# DNA-(apurinic or apyrimidinic site) lyase (A0A0D3CC68) in Brassica oleracea

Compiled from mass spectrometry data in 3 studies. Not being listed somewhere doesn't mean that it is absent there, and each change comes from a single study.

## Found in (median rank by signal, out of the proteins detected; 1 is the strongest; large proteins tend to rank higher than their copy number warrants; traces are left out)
- fermented cabbage (microbial community with Brassica oleracea): no. 500 of 1000 (1 study)
- leaf: no. 1400 of 5200 (1 study)

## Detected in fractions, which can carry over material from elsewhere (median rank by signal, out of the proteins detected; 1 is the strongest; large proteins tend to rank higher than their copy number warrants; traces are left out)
- apoplast, extracellular vesicles: no. 200 of 890 (1 study)